**Homo sapiens C1GALT1 Glycoprotein-N-acetylgalactosamine 3-beta-galactosyltransferase 1**

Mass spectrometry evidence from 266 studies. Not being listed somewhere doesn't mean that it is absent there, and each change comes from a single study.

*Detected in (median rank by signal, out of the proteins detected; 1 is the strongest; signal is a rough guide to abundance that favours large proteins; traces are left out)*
- AGS cells: no. 440 of 5300 (3 studies, 420 to 2100)
- hair shaft: no. 260 of 440 (1 study)
- MelJuSo cells: no. 1300 of 6700 (1 study)
- K029A cells: no. 1500 of 6600 (1 study)
- Calu-3 cells: no. 2100 of 7400 (2 studies, 1900 to 2200)
- KM12 cells: no. 2100 of 6700 (1 study)
- Calu-3 cells (Homo sapiens with Severe acute respiratory syndrome coronavirus 2): no. 2300 of 7400 (3 studies, 2200 to 3300)
- bile duct: no. 1900 of 4600 (1 study)
- iPSC-derived astrocytes: no. 2300 of 6900 (2 studies, 2100 to 2500)
- soleus muscle: no. 2200 of 5800 (1 study)
- pancreatic islets: no. 2400 of 6900 (1 study)
- BT-20 cells: no. 2700 of 8100 (1 study)
- cholangiocytes: no. 2700 of 7500 (1 study)
- KM12SM cells: no. 2600 of 6700 (1 study)
- coronary artery smooth muscle cells: no. 2000 of 4000 (1 study)
- trophoblast stem cells: no. 2300 of 5200 (2 studies, 1900 to 2600)
- proximal tubular epithelial cells: no. 2700 of 6400 (1 study)
- N/TERT-1 keratinocytes: no. 2800 of 6900 (1 study)
- valve interstitial cells: no. 3000 of 7600 (1 study)
- HepG2 cells: no. 3000 of 7700 (13 studies, middle half 2100 to 3600)
- H441 cells: no. 3100 of 7700 (2 studies, 2600 to 3500)
- kidney tubular epithelial cells: no. 3400 of 9200 (1 study)
- skin fibroblasts: no. 2700 of 5700 (3 studies, 2500 to 3700)
- RPE-1 cells: no. 2400 of 4600 (1 study)
- KM12C cells: no. 2900 of 6800 (1 study)
- MFM223 and MDA-MB-231 cells: no. 3000 of 6900 (1 study)
- 3D bone model: no. 2100 of 3300 (1 study)
- iPSC-derived cardiomyocytes: no. 3400 of 8600 (2 studies, 3100 to 3600)
- gingival fibroblasts (Homo sapiens with Human alphaherpesvirus 1): no. 2700 of 5200 (1 study)
- SUM159PT cells: no. 3100 of 6800 (2 studies, 2800 to 3400)
- A549-hACE2 cells (Homo sapiens with Severe acute respiratory syndrome coronavirus 2): no. 3100 of 6700 (1 study)
- synovial fibroblasts: no. 3000 of 6000 (1 study)
- Caco-2 cells (Homo sapiens with Severe acute respiratory syndrome coronavirus 2): no. 3300 of 7400 (1 study)
- A549-hACE2 cells: no. 3200 of 6700 (1 study)
- bone marrow mesenchymal stem cells: no. 2900 of 5500 (2 studies, 2300 to 3500)
- OE33 cells: no. 2900 of 5500 (1 study)
- gastric cancer cell lines: no. 3400 of 7500 (1 study)
- KM12L4a cells: no. 2900 of 5600 (1 study)
- hepatic stellate cells: no. 3200 of 6400 (1 study)
- Caco-2 cells: no. 3400 of 7400 (1 study)
- HFFF-TERT fibroblasts (Homo sapiens with human cytomegalovirus): no. 3400 of 7300 (1 study)
- HSMM-C3 cells: no. 2600 of 4100 (1 study)
- CD4+ T cells: no. 3500 of 7700 (2 studies, 3000 to 4100)
- keratinocytes: no. 2800 of 4900 (1 study)
- intestinal organoid monolayers (Homo sapiens with microbial community): no. 3200 of 6300 (1 study)
- pancreas: no. 3200 of 6200 (1 study)
- induced pluripotent stem cells: no. 3800 of 7800 (11 studies, middle half 3600 to 4400)
- LM2 cells: no. 3600 of 7400 (1 study)
- Ishikawa cells: no. 3500 of 6800 (1 study)
- trophectoderm-like cells: no. 4000 of 8600 (1 study)
- Hs 578T cells: no. 3200 of 5800 (1 study)
- mesenchymal stem cells: no. 3400 of 6300 (1 study)
- HCT-15 cells: no. 3200 of 5400 (1 study)
- TT cells: no. 3900 of 8100 (1 study)
- 1BR3-hTERT cells: no. 3700 of 7400 (1 study)
- iPSC-derived cardiac cells: no. 3600 of 6800 (1 study)
- colon goblet cells: no. 3600 of 6800 (1 study)
- GAMG cells: no. 3700 of 7400 (1 study)
- fibroblasts: no. 3700 of 7000 (4 studies, 2500 to 5000)
- OCI-Ly1 cells: no. 3900 of 7900 (1 study)
- ES-2 cells: no. 3000 of 4800 (1 study)
- MDA-MB-468 cells: no. 4000 of 8200 (2 studies, 3900 to 4100)
- NT2-D1 cells: no. 3100 of 4800 (1 study)
- stem cell-derived cerebral organoids: no. 3300 of 5600 (1 study)
- bronchial epithelial cells (Homo sapiens with Severe acute respiratory syndrome-related coronavirus): no. 3300 of 5400 (1 study)
- osteoblasts: no. 3700 of 7100 (1 study)
- fibroblasts (Homo sapiens with Human betaherpesvirus 5): no. 3700 of 6900 (1 study)
- synovial membrane: no. 3700 of 7000 (1 study)
- embryoid bodies: no. 3100 of 4700 (1 study)
- CD4+ CAR-T cells: no. 3200 of 5100 (1 study)
- bronchial epithelial cells: no. 3300 of 5500 (1 study)
- blood outgrowth endothelial cells: no. 4100 of 8300 (1 study)
- SW480 cells: no. 4100 of 8200 (4 studies, 1700 to 5800)
- HT-29 cells: no. 3900 of 7500 (5 studies, 1800 to 6600)
- HT-1080 cells: no. 4200 of 8500 (2 studies, 3800 to 4600)
- dermal fibroblasts: no. 3600 of 6100 (4 studies, 3000 to 4100)
- glioblastoma cells: no. 4300 of 8700 (2 studies, 3900 to 4700)
- pericytes: no. 3700 of 6500 (1 study)
- pluripotent stem cells: no. 3500 of 5600 (1 study)
- kidney: no. 3700 of 6400 (1 study)
- embryonic stem cells: no. 4200 of 8100 (4 studies, 2800 to 5900)
- A549 cells: no. 4000 of 7300 (11 studies, middle half 3700 to 4500)
- MDA-MB-231 cells: no. 3700 of 6400 (7 studies, 2500 to 5100)
- RCC4 cells: no. 3700 of 6300 (1 study)
- bone marrow mesenchymal stromal cells: no. 3300 of 4800 (2 studies, 2700 to 3900)
- renal proximal tubular epithelial cells (Homo sapiens with BK polyomavirus): no. 4100 of 7500 (1 study)
- BT-549 cells: no. 4000 of 7200 (2 studies, 3300 to 4700)
- HCCLM3 cells: no. 3600 of 5800 (1 study)
- HFF-1 cells (Homo sapiens with Human betaherpesvirus 5): no. 3400 of 5100 (1 study)
- bronchial epithelial cells (Homo sapiens with Severe acute respiratory syndrome coronavirus 2): no. 3500 of 5400 (1 study)
- A549-ACE2 cells (Homo sapiens with Severe acute respiratory syndrome coronavirus 2): no. 3700 of 6000 (2 studies, 3400 to 3900)
- A549-ACE2 cells: no. 3700 of 6000 (2 studies, 3500 to 3800)
- ARPE-19 cells: no. 4400 of 8300 (1 study)
- ERα-CALUX cells: no. 3300 of 4700 (1 study)
- foreskin fibroblasts: no. 4100 of 7200 (1 study)
- HFFF2 cells (Homo sapiens with Human betaherpesvirus 5): no. 4000 of 6800 (1 study)
- A549 cells (Homo sapiens with Influenza A virus): no. 4400 of 8600 (1 study)
- placenta barrier model: no. 4000 of 7000 (1 study)
- prostate cancer organoids: no. 4100 of 7100 (1 study)
- pericytes (Homo sapiens with Severe acute respiratory syndrome coronavirus 2): no. 3900 of 6500 (1 study)
- K562 cells: no. 4300 of 7900 (2 studies, 3400 to 5300)
- A549-ACE2 cells (Homo sapiens with Severe acute respiratory syndrome-related coronavirus): no. 3700 of 5700 (1 study)
- patient-derived tumoroids: no. 4000 of 6600 (1 study)
- pericytes (Homo sapiens with Human immunodeficiency virus 1 with Severe acute respiratory syndrome coronavirus 2): no. 3900 of 6500 (1 study)
- germinal vesicle oocytes: no. 3800 of 6000 (1 study)
- pelvis bone marrow: no. 3600 of 5500 (1 study)
- astrocytes: no. 3700 of 5600 (1 study)
- jejunal enteroids: no. 4000 of 6700 (1 study)
- hTERT RPE-1 cells: no. 4400 of 7800 (2 studies, 3100 to 5600)
- RC-K8 cells: no. 4400 of 7800 (1 study)
- astrocytes (Homo sapiens with Severe acute respiratory syndrome coronavirus 2): no. 3700 of 5600 (1 study)
- pleura: no. 3700 of 5500 (1 study)
- aortic endothelial cells: no. 4600 of 8600 (1 study)
- monocyte-derived macrophages: no. 3800 of 5800 (1 study)
- renal proximal tubular epithelial cells: no. 4400 of 7500 (1 study)
- U-87 MG cells: no. 4500 of 7900 (2 studies)
- brain endothelial cells: no. 4700 of 8500 (1 study)
- luminal progenitor cells: no. 3900 of 5800 (1 study)
- U2OS cells: no. 4500 of 7600 (5 studies, 3800 to 5100)
- SW620 cells: no. 4200 of 6800 (3 studies, 4100 to 4200)
- differentiated neural progenitor cells: no. 4000 of 5900 (1 study)
- CD8+ CAR-T cells: no. 4100 of 6400 (1 study)
- articular chondrocytes: no. 4400 of 7200 (1 study)
- Huh7 cells: no. 4500 of 7600 (7 studies, 1400 to 5600)
- astrocytes (Homo sapiens with Human immunodeficiency virus 1 with Severe acute respiratory syndrome coronavirus 2): no. 3900 of 5600 (1 study)
- NCI-H1568 cells: no. 4400 of 7200 (1 study)
- A549 cells (Homo sapiens with Simian adenovirus Y25 with Severe acute respiratory syndrome coronavirus 2): no. 4200 of 6400 (1 study)
- SK-MEL-28 cells: no. 5500 of 11000 (1 study)
- neural stem cells: no. 4800 of 8400 (2 studies, 4000 to 5600)
- transplanted colon organoids: no. 4300 of 6700 (1 study)
- RKO cells: no. 4400 of 7100 (2 studies, 4100 to 4800)
- kidney endothelial cells: no. 4900 of 8500 (1 study)
- A375 cells: no. 4600 of 7400 (4 studies, 4000 to 5300)
- cardiac endothelial cells: no. 4900 of 8400 (1 study)
- urothelial cells: no. 4600 of 7500 (1 study)
- THP-1 macrophages (Homo sapiens with Vaccinia virus): no. 4600 of 7200 (1 study)
- MM.1S cells: no. 4700 of 7600 (2 studies, 4300 to 5100)
- lymphoma cell lines: no. 5200 of 9100 (1 study)
- LS174T cells: no. 4200 of 6000 (1 study)
- THP-1 macrophages: no. 4600 of 7100 (1 study)
- SU.86.86 cells: no. 4800 of 7900 (1 study)
- urothelial cells (Homo sapiens with BK polyomavirus): no. 4700 of 7500 (1 study)
- liver sinusoidal endothelial cells: no. 4500 of 6800 (1 study)
- colon organoids: no. 4700 of 7500 (1 study)
- 1321N1 cells: no. 5700 of 11000 (1 study)
- liver endothelial cells: no. 5100 of 8400 (1 study)
- MCF7 cells: no. 4900 of 7800 (3 studies, 4400 to 5200)
- HEK293T cells: no. 5400 of 9600 (3 studies, 5300 to 6500)
- HFFF2 cells: no. 4600 of 6700 (1 study)
- colorectal tumor: no. 5600 of 10000 (1 study)
- Huh7 cells (Homo sapiens with MERS coronavirus): no. 4600 of 6900 (1 study)
- SK-MEL-2 cells: no. 4500 of 6600 (1 study)
- lung endothelial cells: no. 5200 of 8500 (1 study)
- retinal pigment epithelium: no. 4800 of 7100 (1 study)
- WM239A cells: no. 4800 of 7200 (1 study)
- melanoma cells: no. 4900 of 7400 (1 study)
- JJN-3 cells: no. 5200 of 8400 (1 study)
- DLD-1 cells: no. 5400 of 8900 (3 studies, 3900 to 5800)
- HFFF-TERT fibroblasts (Homo sapiens with Human betaherpesvirus 5): no. 5100 of 7800 (1 study)
- lentoid bodies: no. 5400 of 8700 (1 study)
- Flp-In T-REx 293 cells: no. 5300 of 8300 (1 study)
- microglia: no. 4900 of 7200 (1 study)
- HCT116 cells: no. 5300 of 8500 (6 studies, 3100 to 5500)
- SaOS-2 cells: no. 4800 of 7000 (1 study)
- fibroblasts (Homo sapiens with Murine respirovirus): no. 5000 of 7300 (1 study)
- HAP1 cells: no. 4900 of 7100 (3 studies, 4900 to 5700)
- SNU-C5 cells (Homo sapiens with Escherichia coli): no. 5600 of 9100 (1 study)
- cultured cancer cells: no. 5400 of 8300 (1 study)
- LPS141 cells: no. 5400 of 8200 (1 study)
- SNU-C5 cells: no. 5300 of 8000 (1 study)
- SH-SY5Y cells: no. 5600 of 8900 (6 studies, 3600 to 6300)
- LS1034 cells: no. 5300 of 7900 (1 study)
- Huh7 cells (Homo sapiens with Severe acute respiratory syndrome coronavirus 2): no. 5200 of 7600 (1 study)
- HEK293 cells: no. 5600 of 8700 (7 studies, 3500 to 6200)
- HUVEC: no. 5800 of 8900 (2 studies, 5600 to 6000)
- COR-L24 cells: no. 5600 of 8500 (1 study)
- LS180 cells: no. 6400 of 11000 (1 study)
- pancreatic tumor: no. 5600 of 8200 (2 studies, 5100 to 6000)
- SK-MEL-147 cells: no. 5500 of 8000 (1 study)
- PC-3 cells: no. 5700 of 8300 (2 studies, 5200 to 6100)
- T-REx-293 cells: no. 5900 of 8900 (1 study)
- iPSC-derived macrophages: no. 6100 of 9100 (1 study)
- head and neck squamous cell carcinoma tumor: no. 6300 of 9200 (1 study)
- D283 Med cells: no. 6600 of 9600 (1 study)
- NCI-H660 cells: no. 6600 of 9500 (1 study)
- Merkel cell carcinoma xenograft tumor (Homo sapiens with Mus musculus): no. 7100 of 11000 (1 study)

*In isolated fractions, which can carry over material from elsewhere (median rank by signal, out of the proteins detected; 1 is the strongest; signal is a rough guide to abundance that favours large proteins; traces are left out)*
- ARPE-19 cells, extracellular vesicles: no. 120 of 1700 (1 study)
- A549 cells, early endosomes (Homo sapiens with Influenza A virus): no. 590 of 7400 (1 study)
- HEK293T cells, extracellular vesicles: no. 480 of 2500 (1 study)
- P493-6 cells, membranes: no. 530 of 2700 (1 study)
- myoblasts, membranes: no. 570 of 3000 (1 study)
- SHEP21N cells, membranes: no. 680 of 3200 (1 study)
- IMR-5 cells, plasma membrane: no. 930 of 4500 (1 study)
- A549 cells, late endosomes (Homo sapiens with Influenza A virus): no. 1300 of 7200 (1 study)
- NLF cells, plasma membrane: no. 1200 of 4300 (1 study)
- fibroblasts, organelles: no. 1600 of 6700 (1 study)
- fibroblasts, organelles (Homo sapiens with Murine respirovirus): no. 1700 of 6700 (1 study)

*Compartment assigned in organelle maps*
- golgi apparatus: Flp-In 293 cells, HEK293 cells, SGBS adipocytes
- Golgi apparatus, including endosome and lysosome: HCC827 cells, MCF7 cells, NCI-H322 cells, U251 cells

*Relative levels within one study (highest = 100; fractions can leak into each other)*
- biliary tract cancer cell lines 100, upper aerodigestive tract cancer cell lines 75, central nervous system cancer cell lines 74, pleura cancer cell lines 66, down to haematopoietic and lymphoid cancer cell lines 29
- HCC1187 cells 100, BT-549 cells 99, HCC70 cells 78, SK-BR-3 cells 73, down to LCC2 cells 28
- BT-549 cells 100, MDA-MB-468 cells 76, MDA-MB-231 cells 70, SUM185PE cells 70, down to HCC2157 cells 28
- TT cells 100, SU.86.86 cells 49, COR-L24 cells 32
- RPE1 cells 100, U2OS cells 53, HCT116 cells 28, HEK293T cells 27
- HepG2 cells 100, Hep3B cells 99, PLC/PRF/5 cells 78, HuH-6 cells 72, down to HuH-1 cells 22
- HepG2 cells 100, Hep3B cells 99, PLC/PRF/5 cells 78, Huh-6 cells 72, down to HuH-1 cells 22
- fractions of HEK293T cells: REEP5-positive ER membrane vesicles 100, microsomes 24, whole 8
- fractions of MDA-MB-231 cells: motile vesicles 100, large extracellular vesicles 57, blebbisomes 26, small extracellular vesicles 20

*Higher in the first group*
- osteogenic induction for 14 days vs growth medium (day 0), mock control cells — human ASC/TERT1 adipose-derived mesenchymal stem cells carrying an empty vector — 2.3-fold (n=3)
- EBV infection (2 days) vs uninfected — primary B cells isolated from human peripheral blood and cultured — 1.4-fold (n=3)
- EBV infection (4 days) vs uninfected — primary B cells isolated from human peripheral blood and cultured — 1.7-fold (n=3)
- EBV infection (7 days) vs uninfected — primary B cells isolated from human peripheral blood and cultured — 1.8-fold (n=3)
- EBV infection (14 days) vs uninfected — primary B cells isolated from human peripheral blood and cultured — 2-fold (n=3)
- EBV infection (28 days) vs uninfected — primary B cells isolated from human peripheral blood and cultured — 2-fold (n=3)
- triple-negative breast tumor vs matched adjacent non-tumor tissue — surgically resected breast tissue from patients with triple-negative breast cancer — 2.2-fold (n=9)
- 1000 U interferon-beta vs vehicle at time point 7 — primary human CD4 T cells — 1.6-fold (n=4)
- STM METTL3 inhibitor vs DMSO — cultured human cells — 1.6-fold (n=4)
- chronic heat stress 39 °C for 4 days vs 37 °C, Hsp90α knockout — human HEK293T cells — 1.6-fold (n=3)
- narciclasine (24 h) vs DMSO — human HMC3 microglial cells — 1.6-fold (n=3)
- Torin2 (24 h) vs DMSO — human HMC3 microglial cells — 1.9-fold (n=3)
- replicative senescent vs proliferative — NP-40-insoluble fraction of human IMR90 lung fibroblasts — 1.6-fold (n=4)
- replicative senescence vs proliferative cells — human IMR90 lung fibroblasts — 1.5-fold (n=4)
- replicative senescence vs proliferative, both treated with 8 uM Bortezomib for 4 h — human IMR90 lung fibroblasts — 1.5-fold (n=4)
- ATG12 knockout vs wild type — human H9 embryonic stem cell-derived induced neurons at day 20 of differentiation — 1.3-fold (n=4)
- day 17 of differentiation vs day 0 — human induced pluripotent stem cells differentiated into keratinocytes in culture — 1.6-fold (n=5)
- day 4 of differentiation vs day 0 iPSCs — human Ff-I01 iPSCs differentiated into hepatocyte-like cells in 2D culture — 1.4-fold (n=2)
- day 7 of differentiation vs day 0 iPSCs — human Ff-I01 iPSCs differentiated into hepatocyte-like cells in 2D culture — 1.5-fold (n=3)
- day 13 of differentiation vs day 0 iPSCs — human Ff-I01 iPSCs differentiated into hepatocyte-like cells in 2D culture — 1.4-fold (n=3)
- day 17 of differentiation vs day 0 iPSCs — human Ff-I01 iPSCs differentiated into hepatocyte-like cells in 2D culture — 3-fold (n=2)
- day 21 of differentiation vs day 0 iPSCs — human Ff-I01 iPSCs differentiated into hepatocyte-like cells in 2D culture — 1.6-fold (n=3)
- basal-out suspension culture vs Matrigel culture, both in differentiation medium for 6 days — human jejunal enteroids derived from adult stem cells — 1.9-fold (n=4)
- ATP6V1E1 knockdown vs non-targeting control — lysosomes isolated by Lyso-IP from human K562 CRISPRi cells (total lysosomal extract) — 2-fold (n=3)
- 10 nM R1881 vs ethanol vehicle — human LNCaP cells grown in charcoal-stripped serum medium — 1.8-fold (n=3)
- compound T (48 h) vs DMSO — human LNCaP cells — 1.8-fold (n=3)
- TGF-β1 (10 days) vs untreated — human MCF10A cells — 1.5-fold (n=2)
- palbociclib (7 days) vs DMSO, in serum-containing medium — human MDA-MB-231 breast cancer cells — 1.4-fold (n=2)
- radioresistant vs parental (radiosensitive) — human MDA-MB-231 triple-negative breast cancer cells — 1.7-fold (n=3)
- IGF1 supplementation vs none, day 3 of differentiation — primary human myotubes differentiated in culture from skeletal muscle myoblasts in serum-free medium — 1.8-fold (n=4)
- IGF1 supplementation vs none, day 5 of differentiation — primary human myotubes differentiated in culture from skeletal muscle myoblasts in serum-free medium — 2-fold (n=4)
- 500 nM brequinar (7 days) vs DMSO — human PaTu-8902 pancreatic cancer cells — 1.4-fold (n=3)
- palbociclib alone (enlarged) vs palbociclib plus Torin1 for 6 days — human RPE1 cells arrested in G1 with palbociclib — 1.6-fold (n=3)
- retinoic acid in 10% FBS for 6 days vs undifferentiated — human SH-SY5Y neuroblastoma cells — 1.6-fold (n=3)
- differentiation for 10 days vs undifferentiated, wild type — human SH-SY5Y neuroblastoma cells — 1.7-fold (n=3)
- MZ1-resistant vs parental — human SUM159 breast cancer cells — 1.6-fold (n=4)
- heat-inactivated MVA (12 h) vs mock-infected (12 h) — PMA-differentiated human THP-1 macrophages — 1.4-fold (n=2)
- CPSF6 knockdown vs non-silencing control, both at 39 °C — human U-2 OS osteosarcoma cells — quantified only in CPSF6 KD 39 °C (n=4)
- TBXT-inhibiting DARPin D4 vs control DARPin E3_5, both with non-targeting sgRNA — human UM-Chor1 chordoma cells expressing Cas9 — 1.7-fold (n=3)
- TBXT-inhibiting DARPin D4 vs control DARPin E3_5, both with IGFBP3 knockout — human UM-Chor1 chordoma cells expressing Cas9 — 1.6-fold (n=3)

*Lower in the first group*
- 22Rv1 prostate cancer cells vs benign RWPE-1 cells, both in MEM — human 22Rv1 prostate cancer cells vs human RWPE-1 benign prostate epithelial cells — quantified only in RWPE-1 MEM (n=3)
- conversion into adipocyte-like cells vs non-converted fibroblasts — normal human dermal fibroblasts cultured in vitro — 3.8-fold (n=6)
- embryoid bodies vs iPSCs — embryoid bodies differentiated from human hi12 iPSCs vs human hi12 induced pluripotent stem cells — 1.6-fold (n=3)
- embryoid body differentiation vs undifferentiated stem cells — embryoid bodies differentiated from human H9 embryonic stem cells vs human H9 embryonic stem cells — 1.6-fold (n=3)
- STIL vs FOXJ1-negative epithelium — laser-microdissected epithelial cells from human fallopian tube lesions and high-grade serous carcinoma — 2.7-fold (n=8)
- TM9SF2 knockdown vs non-targeting shRNA control — human H460 lung cancer cells — 2-fold (n=3)
- day 1 vs day 0 of neuronal differentiation — H9 human embryonic stem cells differentiating into induced neurons by NGN2 induction — 1.4-fold (n=2)
- day 2 vs day 0 of neuronal differentiation — H9 human embryonic stem cells differentiating into induced neurons by NGN2 induction — 2.2-fold (n=2)
- day 4 vs day 0 of neuronal differentiation — H9 human embryonic stem cells differentiating into induced neurons by NGN2 induction — 3.4-fold (n=2)
- day 6 vs day 0 of neuronal differentiation — H9 human embryonic stem cells differentiating into induced neurons by NGN2 induction — 4.6-fold (n=2); this study has 3 more such comparisons
- day 7 of neuronal induction vs undifferentiated iPSCs — human iPSC-derived cells carrying doxycycline-inducible NGN2, cultured feeder-free — 6.4-fold (n=3)
- day 14 of neuronal induction vs undifferentiated iPSCs — human iPSC-derived cells carrying doxycycline-inducible NGN2, cultured feeder-free — 6-fold (n=3)
- day 60 vs day 5 of maturation, wild type — human iPSC-derived cardiomyocytes — 3.7-fold (n=3)
- day 60 vs day 5 of maturation, cTnC D65A mutant — human iPSC-derived cardiomyocytes — 8.5-fold (n=3)
- iPSC-derived endothelial cells (day 21) vs undifferentiated iPSCs — human iPSC-derived endothelial cells vs human induced pluripotent stem cells — 2.5-fold (n=3)
- passage 0 vs day 17 of differentiation — human induced pluripotent stem cells differentiated into keratinocytes in culture — 1.9-fold (n=5)
- day 3 of neuronal differentiation vs undifferentiated iPSCs — human KOLF2.1J iPSCs differentiated into neurons in culture — 2.8-fold (n=5)
- day 7 of neuronal differentiation vs undifferentiated iPSCs — human KOLF2.1J iPSCs differentiated into neurons in culture — 5.5-fold (n=5)
- day 14 of neuronal differentiation vs undifferentiated iPSCs — human KOLF2.1J iPSCs differentiated into neurons in culture — 4.4-fold (n=5)
- day 21 of neuronal differentiation vs undifferentiated iPSCs — human KOLF2.1J iPSCs differentiated into neurons in culture — quantified only in day 0 (n=5)
- day 28 of neuronal differentiation vs undifferentiated iPSCs — human KOLF2.1J iPSCs differentiated into neurons in culture — quantified only in day 0 (n=5)
- day 3 vs day 0 of doxycycline-induced NGN3 differentiation — human NGN3-inducible iPSC-derived neurons (NGN3m line) differentiated in culture — quantified only in Day 0 (n=3)
- day 5 vs day 0 of doxycycline-induced NGN3 differentiation — human NGN3-inducible iPSC-derived neurons (NGN3m line) differentiated in culture — quantified only in Day 0 (n=3)
- chronic BRAF-inhibitor resistant vs parental, both DMSO-treated — human K029A melanoma cells — 1.4-fold (n=3)
- differentiation day 1 (24 h) vs proliferating myoblasts (day -1) — immortalized human KM155C25 skeletal muscle satellite cells — 1.9-fold (n=3)
- differentiation day 2 (48 h) vs proliferating myoblasts (day -1) — immortalized human KM155C25 skeletal muscle satellite cells — 2-fold (n=3)
- differentiation day 3 (72 h) vs proliferating myoblasts (day -1) — immortalized human KM155C25 skeletal muscle satellite cells — 1.8-fold (n=3)
- differentiation day 4 (96 h) vs proliferating myoblasts (day -1) — immortalized human KM155C25 skeletal muscle satellite cells — 1.7-fold (n=3)
- squamous cell carcinoma vs adenocarcinoma — early-stage non-small cell lung cancer tumours — 1.3-fold (n=32)
- large cell neuroendocrine carcinoma vs adenocarcinoma — early-stage non-small cell lung cancer tumours — 1.5-fold (n=10)
- CD44 siRNA knockdown vs control — human MDA-MB-231 breast cancer cells — 1.3-fold (n=3)
- day 10 vs day 1 of differentiation, without IGF1 — primary human myotubes differentiated in culture from skeletal muscle myoblasts in serum-free medium — 4.5-fold (n=4)
- day 10 vs day 1 of differentiation, with IGF1 — primary human myotubes differentiated in culture from skeletal muscle myoblasts in serum-free medium — 3.8-fold (n=4)
- ZNF217 knockout vs wild type — human RC-K8 lymphoma cell clones — 1.5-fold (n=4)
- 10 µM TBBPA vs DMSO (8 days) — in vitro differentiated human SGBS adipocytes — 2.1-fold (n=4)
- 10 µM TBBPS vs DMSO (8 days) — in vitro differentiated human SGBS adipocytes — 1.6-fold (n=4)
- 4 days vs 0 min of differentiation — human pluripotent stem cells differentiating into cerebral organoids — 2.1-fold (n=4)
- 8 days vs 0 min of differentiation — human pluripotent stem cells differentiating into cerebral organoids — 2-fold (n=4)

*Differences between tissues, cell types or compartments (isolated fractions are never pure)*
- late vs early endosomes, infected without amphotericin B — Homo sapiens A549 cells — 2.5-fold lower (n=3)
- membrane/organelle fraction vs cytosol, resting cells — Homo sapiens CD4+ T cells — 5.8-fold higher (n=3)
- nuclear vs cytoplasmic fraction, mock-infected — Homo sapiens foreskin fibroblasts — 8.6-fold higher (n=3)
- hepatic stellate cells vs hepatocytes — Homo sapiens — 3.8-fold higher (n=3)
- HepG2 cells vs PH5CH hepatocytes — Homo sapiens — 1.9-fold higher (n=3)
- HT-29 cells vs iPSCs — Homo sapiens — 1.4-fold lower (n=3)
- hiPS cells vs HEK293 cells, both carrying inducible KRAB-dCas9 — Homo sapiens — 4.7-fold higher (n=3)
- MoVes vs small EVs — extracellular vesicles from human MDA-MB-231 breast cancer cells — 5.1-fold higher (n=3)
- ductal organoids vs exocrine tissue — Homo sapiens — quantified only in Ductal organoids (n=2)
- islets vs exocrine tissue, non-pregnant — Homo sapiens — 3.9-fold higher (n=6)
- RKO cells vs iPSCs — Homo sapiens — 1.5-fold lower (n=3)
- fibroblast-like synoviocytes vs mesenchymal stromal cells — Homo sapiens — 2.4-fold higher (n=5)